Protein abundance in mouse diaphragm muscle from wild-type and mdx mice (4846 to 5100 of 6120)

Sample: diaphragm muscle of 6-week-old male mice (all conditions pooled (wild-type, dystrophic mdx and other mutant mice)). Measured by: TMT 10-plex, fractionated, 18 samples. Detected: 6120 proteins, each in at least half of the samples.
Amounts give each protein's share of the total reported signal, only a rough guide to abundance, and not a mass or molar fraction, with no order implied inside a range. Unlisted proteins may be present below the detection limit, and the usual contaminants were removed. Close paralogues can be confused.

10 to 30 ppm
Gene	Protein name
Aaas	Aladin
Aacs	Acetoacetyl-CoA synthetase
Abcb9	ABC-type oligopeptide transporter ABCB9
Ache	Acetylcholinesterase
Acot8	Acyl-coenzyme A thioesterase 8
Actr8	Actin-related protein 8
Acvr1	Activin receptor type-1
Agfg2	Arf-GAP domain and FG repeat-containing protein 2
Alas1	5-aminolevulinate synthase, non-specific, mitochondrial
Aldob	Fructose-bisphosphate aldolase B
Als2	Alsin
Amdhd2	N-acetylglucosamine-6-phosphate deacetylase
Ankrd23	Ankyrin repeat domain-containing protein 23
Anxa9	Annexin A9
Ap3m1	AP-3 complex subunit mu-1
Apod	Apolipoprotein D
Arhgap31	Rho GTPase-activating protein 31
Arhgap6	Rho GTPase-activating protein 6
Arhgef18	Rho guanine nucleotide exchange factor 18
Atf7ip	Activating transcription factor 7-interacting protein 1
Atg7	Ubiquitin-like modifier-activating enzyme ATG7
Atxn7l3b	Ataxin-7-like protein 3B
B4gat1	Beta-1,4-glucuronyltransferase 1
Bak1	Bcl-2 homologous antagonist/killer
Bcar1	Breast cancer anti-estrogen resistance protein 1
Bloc1s3	Biogenesis of lysosome-related organelles complex 1 subunit 3
Borcs5	BLOC-1-related complex subunit 5
Brat1	Integrator complex assembly factor BRAT1
Btd	Biotinidase
Btnl9	Butyrophilin-like protein 9
C2cd2l	Phospholipid transfer protein C2CD2L
Ca5b	Carbonic anhydrase 5B, mitochondrial
Cacng6	Voltage-dependent calcium channel gamma-6 subunit
Casp6	Caspase-6
Ccn1	CCN family member 1
Cd14	Monocyte differentiation antigen CD14
Cd63	CD63 antigen
Cd82	CD82 antigen
Cdc27	Cell division cycle protein 27 homolog
Cdk17/Cdk18	Cyclin-dependent kinase 17
Ciao2b	Cytosolic iron-sulfur assembly component 2B
Cnnm4	Metal transporter CNNM4
Cnot4	CCR4-NOT transcription complex subunit 4
Cox4i2	Cytochrome c oxidase subunit 4 isoform 2, mitochondrial
Cpm	Carboxypeptidase M
Crebbp	Histone lysine acetyltransferase CREBBP
Crppa	D-ribitol-5-phosphate cytidylyltransferase
Crybg3	Beta/gamma crystallin domain-containing protein 3
Ctnna3	Catenin alpha-3
Ctnnbip1	Beta-catenin-interacting protein 1
Ctr9	RNA polymerase-associated protein CTR9 homolog
Cwc27	Spliceosome-associated protein CWC27 homolog
Dcaf13	DDB1- and CUL4-associated factor 13
Derl2	Derlin-2
Dnajc24	DnaJ homolog subfamily C member 24
Dph7	Diphthine methyltransferase
Dusp22	Dual specificity protein phosphatase 22
Edem3	ER degradation-enhancing alpha-mannosidase-like protein 3
Eif2d	Eukaryotic translation initiation factor 2D
Eipr1	EARP and GARP complex-interacting protein 1
Elmo2	Engulfment and cell motility protein 2
Emsy	BRCA2-interacting transcriptional repressor EMSY
Erg28	Ergosterol biosynthetic protein 28 homolog
Exosc6	Exosome complex component MTR3
Fgl2	Fibroleukin
Fibp	Acidic fibroblast growth factor intracellular-binding protein
Fip1l1	Pre-mRNA 3'-end-processing factor FIP1
Fuom	Fucose mutarotase
Fut8	Alpha-(1,6)-fucosyltransferase
Gale	UDP-glucose 4-epimerase
Gba2	Non-lysosomal glucosylceramidase
Ggh	Gamma-glutamyl hydrolase
Gimap9	GTPase IMAP family member 9
Glipr2	Golgi-associated plant pathogenesis-related protein 1
Glmn	Glomulin
Gmeb1	Glucocorticoid modulatory element-binding protein 1
Gmeb2	Glucocorticoid modulatory element-binding protein 2
Gnai1	Guanine nucleotide-binding protein G(i) subunit alpha-1
Gne	Bifunctional UDP-N-acetylglucosamine 2-epimerase/N-acetylmannosamine kinase
Gosr2	Golgi SNAP receptor complex member 2
Gpld1	Phosphatidylinositol-glycan-specific phospholipase D
Gtf2b	Transcription initiation factor IIB
Gtf3c2	General transcription factor 3C polypeptide 2
Gtf3c6	General transcription factor 3C polypeptide 6
Gtpbp8	GTP-binding protein 8
Gulp1	PTB domain-containing engulfment adapter protein 1
H2bu2/H2bc26/H2bc21	H2B.U histone 2
Haus1	HAUS augmin-like complex subunit 1
Hdac4	Histone deacetylase 4
Hdac6	Protein deacetylase HDAC6
Herc2	E3 ubiquitin-protein ligase HERC2
Hook1	Protein Hook homolog 1
Hsbp1	Heat shock factor-binding protein 1
Htra1	Serine protease HTRA1
Idua	Alpha-L-iduronidase
Ina	Alpha-internexin
Iqsec2	IQ motif and SEC7 domain-containing protein 2
Irag2	Inositol 1,4,5-triphosphate receptor associated 2
Isg20l2	Interferon-stimulated 20 kDa exonuclease-like 2
Itga11	Integrin alpha-11
Itpr2	Inositol 1,4,5-trisphosphate-gated calcium channel ITPR2
Jmjd6	Bifunctional arginine demethylase and lysyl-hydroxylase JMJD6
Jmjd7	Bifunctional peptidase and (3S)-lysyl hydroxylase Jmjd7
Josd2	Josephin-2
Jpt2	Jupiter microtubule associated homolog 2
Katnb1	Katanin p80 WD40 repeat-containing subunit B1
Kbtbd13	Kelch repeat and BTB domain-containing protein 13
Kcnma1	Calcium-activated potassium channel subunit alpha-1
Keap1	Kelch-like ECH-associated protein 1
Klf9	Krueppel-like factor 9
Klhdc4	Kelch domain-containing protein 4
Klhl22	Kelch-like protein 22
Klhl9/Klhl13	Kelch-like protein 9
Las1l	Ribosomal biogenesis protein LAS1L
Lbp	Lipopolysaccharide-binding protein
Ldlrap1	Low density lipoprotein receptor adapter protein 1
Lrrc1	Leucine-rich repeat-containing protein 1
Lsg1	Large subunit GTPase 1 homolog
Lsm7	U6 snRNA-associated Sm-like protein LSm7
Ltbp1	Latent-transforming growth factor beta-binding protein 1
Med1	Mediator of RNA polymerase II transcription subunit 1
Meox2	Homeobox protein MOX-2
Mepce	7SK snRNA methylphosphate capping enzyme
Mettl2	tRNA N(3)-cytidine methyltransferase METTL2
Mink1	Misshapen-like kinase 1
Mlx	Max-like protein X
Mnat1	CDK-activating kinase assembly factor MAT1
Mphosph6	M-phase phosphoprotein 6
Mrpl14	Large ribosomal subunit protein uL14m
Mtrfr	Mitochondrial translation release factor in rescue
Mup17	Major urinary protein 17
N4bp1	NEDD4-binding protein 1
Nav1	Neuron navigator 1
Ncor1	Nuclear receptor corepressor 1
Ncs1	Neuronal calcium sensor 1
Ndrg3	Protein NDRG3
Neu1	Sialidase-1
Nfyc	Nuclear transcription factor Y subunit gamma
Nhej1	Non-homologous end-joining factor 1
Nifk	MKI67 FHA domain-interacting nucleolar phosphoprotein
Nipsnap3b	Protein NipSnap homolog 3B
Noc2l	Nucleolar complex protein 2 homolog
Nol6	Nucleolar protein 6
Nop53	Ribosome biogenesis protein NOP53
Npr1	Atrial natriuretic peptide receptor 1
Nudt15	Nucleotide triphosphate diphosphatase NUDT15
Ophn1	Oligophrenin-1
Osbpl3	Oxysterol-binding protein-related protein 3
Osbpl6	Oxysterol-binding protein-related protein 6
P03987	Ig gamma-3 chain C region
Pcmtd1	Protein-L-isoaspartate O-methyltransferase domain-containing protein 1
Pde6d	Retinal rod rhodopsin-sensitive cGMP 3',5'-cyclic phosphodiesterase subunit delta
Pde8a	High affinity cAMP-specific and IBMX-insensitive 3',5'-cyclic phosphodiesterase 8A
Pelp1	Proline-, glutamic acid- and leucine-rich protein 1
Pex1	Peroxisomal ATPase PEX1
Pex39	Peroxisomal biogenesis factor 39
Pex7	Peroxisomal targeting signal 2 receptor
Pglyrp2	N-acetylmuramoyl-L-alanine amidase
Phldb2	Pleckstrin homology-like domain family B member 2
Pip5k1a	Phosphatidylinositol 4-phosphate 5-kinase type-1 alpha
Pla2g7	Platelet-activating factor acetylhydrolase
Plrg1	Pleiotropic regulator 1
Pof1b	Protein POF1B
Pofut1	GDP-fucose protein O-fucosyltransferase 1
Polb	DNA polymerase beta
Ppfia2	Liprin-alpha-2
Ppil3	Peptidyl-prolyl cis-trans isomerase-like 3
Ppp1r11	E3 ubiquitin-protein ligase PPP1R11
Ppp1r14b	Protein phosphatase 1 regulatory subunit 14B
Ppp1r14c	Protein phosphatase 1 regulatory subunit 14C
Ppp1r27	Protein phosphatase 1 regulatory subunit 27
Prpf39	Pre-mRNA-processing factor 39
Psmd10	26S proteasome non-ATPase regulatory subunit 10
Psmf1	Proteasome inhibitor PI31 subunit
Ptpn13	Tyrosine-protein phosphatase non-receptor type 13
Ptprd	Receptor-type tyrosine-protein phosphatase delta
Pwp1	Periodic tryptophan protein 1 homolog
Pwwp3a	PWWP domain-containing DNA repair factor 3A
Qprt	Nicotinate-nucleotide pyrophosphorylase [carboxylating]
Qsox2	Sulfhydryl oxidase 2
Rab11fip3	Rab11 family-interacting protein 3
Rab31	Ras-related protein Rab-31
Ralgapa1	Ral GTPase-activating protein subunit alpha-1
Rbm15	RNA-binding protein 15
Rbm27	RNA-binding protein 27
Rbm5	RNA-binding protein 5
Rhob	Rho-related GTP-binding protein RhoB
Rnf126	E3 ubiquitin-protein ligase RNF126
Rnf185	E3 ubiquitin-protein ligase RNF185
Rnf216	E3 ubiquitin-protein ligase RNF216
Rps6ka1	Ribosomal protein S6 kinase alpha-1
Rps6kb2	Ribosomal protein S6 kinase beta-2
Rrm2b	Ribonucleoside-diphosphate reductase subunit M2 B
Rwdd4	RWD domain-containing protein 4
Saal1	Protein SAAL1
Sat2	Thialysine N-epsilon-acetyltransferase
Scin	Scinderin
Sec61a2	Protein transport protein Sec61 subunit alpha isoform 2
Sgce	Epsilon-sarcoglycan
Sh3bp5l	SH3 domain-binding protein 5-like
Shfl	Shiftless antiviral inhibitor of ribosomal frameshifting protein homolog
Sil1	Nucleotide exchange factor SIL1
Slain2	SLAIN motif-containing protein 2
Slc12a7	Solute carrier family 12 member 7
Slc25a25	Mitochondrial adenyl nucleotide antiporter SLC25A25
Slc25a34	Solute carrier family 25 member 34
Slc26a6	Solute carrier family 26 member 6
Slc30a1	Proton-coupled zinc antiporter SLC30A1
Slc41a3	Solute carrier family 41 member 3
Slco3a1	Solute carrier organic anion transporter family member 3A1
Slx9	Ribosome biogenesis protein SLX9 homolog
Smarcd3	SWI/SNF-related matrix-associated actin-dependent regulator of chromatin subfamily D member 3
Snapin	SNARE-associated protein Snapin
Snrnp27	U4/U6.U5 small nuclear ribonucleoprotein 27 kDa protein
Spp1	Osteopontin
Stambp	STAM-binding protein
Stk11	Serine/threonine-protein kinase STK11
Susd2	Sushi domain-containing protein 2
Taf7	Transcription initiation factor TFIID subunit 7
Taok2	Serine/threonine-protein kinase TAO2
Tbc1d23	TBC1 domain family member 23
Tbc1d2b	TBC1 domain family member 2B
Tead1/Tead3/Tead4	Transcriptional enhancer factor TEF-1
Tex2	Testis-expressed protein 2
Tfb1m	Dimethyladenosine transferase 1, mitochondrial
Tfip11	Tuftelin-interacting protein 11
Thbs2	Thrombospondin-2
Thbs3	Thrombospondin-3
Thoc3	THO complex subunit 3
Timp2	Metalloproteinase inhibitor 2
Tinagl1	Tubulointerstitial nephritis antigen-like
Tmem106b	Transmembrane protein 106B
Tmem214	Transmembrane protein 214
Tmem63a	Mechanosensitive cation channel TMEM63A
Tmem87b	Transmembrane protein 87B
Tmub1	Transmembrane and ubiquitin-like domain-containing protein 1
Tnpo2	Transportin-2
Trex1	Three-prime repair exonuclease 1
Tspan14	Tetraspanin-14
Tspan31	Tetraspanin-31
Tubgcp2	Gamma-tubulin complex component 2
Ube2l6	Ubiquitin/ISG15-conjugating enzyme E2 L6
Ubxn7	UBX domain-containing protein 7
Uck2	Uridine-cytidine kinase 2
Upk1b	Uroplakin-1b
Upk3b	Uroplakin-3b
Utp18	U3 small nucleolar RNA-associated protein 18 homolog
Vasn	Vasorin
Vcam1	Vascular cell adhesion protein 1
Vkorc1	Vitamin K epoxide reductase complex subunit 1
Wdr82	WD repeat-containing protein 82
Xpnpep3	Xaa-Pro aminopeptidase 3
Yy1	Transcriptional repressor protein YY1
Zc3h13	Zinc finger CCCH domain-containing protein 13
Zyg11b	Protein zyg-11 homolog B